## CHLRE_12g536600v5 Flagellar associated protein in Chlamydomonas reinhardtii

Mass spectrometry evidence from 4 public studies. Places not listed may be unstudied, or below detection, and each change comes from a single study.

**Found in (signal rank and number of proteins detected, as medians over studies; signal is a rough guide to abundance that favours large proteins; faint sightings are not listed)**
cultured cells  rank 2100 of 8300 (2 studies, 1900 to 2300)

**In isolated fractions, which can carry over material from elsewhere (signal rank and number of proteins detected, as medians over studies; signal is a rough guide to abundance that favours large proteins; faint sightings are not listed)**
cultured cells, cilia  rank 110 of 820 (1 study)
cilia  rank 190 of 1100 (1 study)